CHLRE_09g409100v5 – Uroporphyrinogen-III synthase in Chlamydomonas reinhardtii

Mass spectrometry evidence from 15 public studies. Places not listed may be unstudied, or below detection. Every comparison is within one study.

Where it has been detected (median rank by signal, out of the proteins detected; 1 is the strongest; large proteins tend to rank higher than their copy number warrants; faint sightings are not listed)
- cultured cells | no. 800 of 2300 (13 studies, middle half 640 to 1000)

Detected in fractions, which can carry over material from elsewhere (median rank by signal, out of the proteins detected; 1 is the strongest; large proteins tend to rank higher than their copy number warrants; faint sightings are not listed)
- cultured cells, thylakoids | no. 540 of 2200 (1 study)

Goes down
- very low CO2 (24 h) vs high CO2, in wild type, in Chlamydomonas reinhardtii CC-4349 cells grown photoautotrophically: 2.5× (n=6)

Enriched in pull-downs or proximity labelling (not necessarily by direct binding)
- uL5c-HA pull-down vs untagged control, both after 15 min at 40 °C, in anti-HA pull-downs of plastid ribosomes (uL5c-HA) from Chlamydomonas reinhardtii CC-1690 cells vs anti-HA pull-downs from Chlamydomonas reinhardtii CC-1690 cells without HA-tagged protein: 9.2× (n=3)
- uL5c-HA pull-down vs untagged control, both after 180 min at 40 °C, in anti-HA pull-downs of plastid ribosomes (uL5c-HA) from Chlamydomonas reinhardtii CC-1690 cells vs anti-HA pull-downs from Chlamydomonas reinhardtii CC-1690 cells without HA-tagged protein: 35× (n=3)